G1/S-specific cyclin-E2 (CCNE2), Homo sapiens [O96020]

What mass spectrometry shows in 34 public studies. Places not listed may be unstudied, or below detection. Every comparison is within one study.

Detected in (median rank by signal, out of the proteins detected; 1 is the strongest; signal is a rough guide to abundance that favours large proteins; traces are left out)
decidua; rank 1300 of 1900 (1 study)
NCI-H660 cells; rank 3600 of 9500 (1 study)
T-ALL cells; rank 4300 of 7500 (1 study)
Merkel cell carcinoma xenograft tumor (Homo sapiens with Mus musculus); rank 5600 of 11000 (1 study)
HMC3 cells; rank 5100 of 8200 (1 study)
SEM cells; rank 5100 of 8100 (1 study)

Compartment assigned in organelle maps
nucleosol; HCC827 cells, MCF7 cells, NCI-H322 cells
nucleus; NCI-H1568 cells, NCI-H1975 cells, NCI-H2009 cells

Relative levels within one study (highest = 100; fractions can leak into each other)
LCC2 cells 100, HCC70 cells 66, MCF7 cells 65, BT-549 cells 63, down to SK-BR-3 cells 27
HPB-ALL cells 100, Jurkat cells 94, CCRF-CEM cells 93, MOLT-3 cells 91, down to CCRF-SB cells 29

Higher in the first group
covalent PIN1 inhibitor CL71 vs DMSO [cultured human cells]: 1.8x (n=2)
5 µM FRB44 vs untreated [patient-derived GNS166 glioma stem cells cultured as adherent neural stem cell cultures]: 2.2x (n=4)
YRDC knockdown vs control knockdown, both in high threonine medium [human GSC456 glioblastoma stem cells]: 1.8x (n=4)
MLN4924 (2 µM, 24 h) vs DMSO [human HEK293T cells]: 4.5x (n=3)
8 uM Bortezomib (4 h) vs untreated, proliferative cells [human IMR90 lung fibroblasts]: 1.6x (n=4)
chronic BRAF-inhibitor resistant vs parental, both DMSO-treated [human K029A melanoma cells]: 1.4x (n=3)
pitavastatin plus GGPP vs pitavastatin alone, in BRAF-inhibitor resistant cells [human K029A melanoma cells]: 1.4x (n=3)
large cell neuroendocrine carcinoma vs adenocarcinoma [early-stage non-small cell lung cancer tumours]: 2.5x (n=10)
long-term estrogen-deprived (LTED) cells in their own estrogen-free medium vs parental cells in normal medium [human MCF7 breast cancer cells]: 2.4x (n=3)
long-term estrogen deprivation vs parental regular medium [human MCF7 breast cancer cells]: 2.3x (n=3)
500 nM brequinar (7 days) vs DMSO [human PaTu-8902 pancreatic cancer cells]: 1.4x (n=3)
500 nM brequinar (24 h) vs DMSO [human PaTu-8988T pancreatic cancer cells]: 1.4x (n=3)
5 uM brequinar (24 h) vs DMSO [human PaTu-8988T pancreatic cancer cells]: 2.4x (n=3)
CTCF degradation by IAA (12 h) vs untreated [human SEM B-cell acute lymphoblastic leukemia cells carrying an auxin-inducible degron on CTCF]: 1.4x (n=3)
CTCF degradation by IAA (24 h) vs untreated [human SEM B-cell acute lymphoblastic leukemia cells carrying an auxin-inducible degron on CTCF]: 1.3x (n=3)

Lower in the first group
gefitinib (48 h) vs untreated, both with BCL6 siRNA [human A431 epidermoid carcinoma cells]: 1.5x (n=3)
auxin-induced UPF1 depletion (12 h) vs DMSO [human HCT116 cells with auxin-inducible degron-tagged UPF1]: 1.8x (n=3)
RSL3 vs vehicle (DMSO) [human HT-1080 fibrosarcoma cells]: 1.4x (n=3)
DMAG-17 (3 days) vs untreated [proliferative early-passage human IMR90 lung fibroblasts]: quantified only in untreated (n=3)
hydrogen peroxide (2 h, lysed 24 h later) vs untreated [proliferative early-passage human IMR90 lung fibroblasts]: quantified only in untreated (n=3)
replicative senescence vs proliferative [human IMR90 lung fibroblasts]: 1.7x (n=4)
replicative senescence vs proliferative, both treated with 8 uM Bortezomib for 4 h [human IMR90 lung fibroblasts]: 2.2x (n=4)
pitavastatin (24 h) vs DMSO, in BRAF-inhibitor resistant cells [human K029A melanoma cells]: 1.7x (n=3)
triciribine (24 h) vs DMSO (24 h) [human KASUMI-10 acute lymphoblastic leukemia cells]: 1.4x (n=4)
palbociclib (7 days) vs DMSO, in serum-containing medium [human MDA-MB-231 breast cancer cells]: 3.1x (n=2)
palbociclib (7 days) vs DMSO, serum-free medium for the last 24 h [human MDA-MB-231 breast cancer cells]: 4.2x (n=3)
talazoparib (50 nM, 48 h) vs DMSO [human MEL202 uveal melanoma cells with SF3B1 R625G mutation]: 1.9x (n=3)
talazoparib (50 nM, 48 h) vs DMSO [human MEL202 R625G-DEG (SF3B1 revertant, degron knock-in) uveal melanoma cells]: 1.4x (n=2)
compound T (48 h) vs DMSO [human NCI-H660 cells]: 2.1x (n=3)

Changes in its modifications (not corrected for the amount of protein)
S21 phosphorylation (O96020): hypoxia and glucose deprivation vs normoxia and glucose-replete [human 5637 bladder cancer cells]: 4.3x lower (n=3)
S21 phosphorylation (O96020): MRTX1257 (24 h) vs DMSO [human NCI-H358 lung cancer cells]: 3.4x lower (n=4)
S21 phosphorylation (O96020): MRTX1257 (72 h) vs DMSO [human NCI-H358 lung cancer cells]: 2.5x higher (n=4)
S21 phosphorylation (O96020): MRTX1257 (24 h) vs DMSO [human MIA PaCa-2 pancreatic cancer cells]: 1.9x lower (n=4)
S21 phosphorylation (O96020): 10% serum (10 min) vs untreated [human MIA PaCa-2 cells]: 21x lower (n=4)
S21 phosphorylation (O96020): USP7 inhibitor (2 h) vs untreated [human retinal pigment epithelial cells]: 1.9x lower (n=3)
S21 phosphorylation (O96020): USP7 inhibitor (4 h) vs untreated [human retinal pigment epithelial cells]: 2.1x lower (n=2)
S21 phosphorylation (O96020): okadaic acid vs untreated [human retinal pigment epithelial cells]: 1.3x lower (n=3)
S21 phosphorylation (O96020): DYRK1B-SFB overexpression (doxycycline, 36 h) vs DYRK1B control line [human RPE1 epithelial cells]: 6.1x lower (n=2)
S21 phosphorylation (O96020): DYRK1A(WT)-SFB overexpression vs parental [human RPE-1 retinal pigment epithelial cells]: 8.2x lower (n=4)
S21 phosphorylation (O96020): kinase-dead DYRK1A(K188R)-SFB vs wild-type DYRK1A-SFB overexpression [human RPE-1 retinal pigment epithelial cells]: 6.3x higher (n=4)
S21 phosphorylation (O96020): LB-100 (4 µM, 12 h) vs untreated [human SW-480 colorectal adenocarcinoma cells]: 2.5x lower (n=4)
S21 phosphorylation (O96020): 10 µM L41 (72 h) vs untreated [human U251 glioblastoma cells]: 1.8x higher (n=4)
S21 phosphorylation (O96020): 10 µM ALGERNON (72 h) vs untreated [human U251 glioblastoma cells]: 1.6x higher (n=4)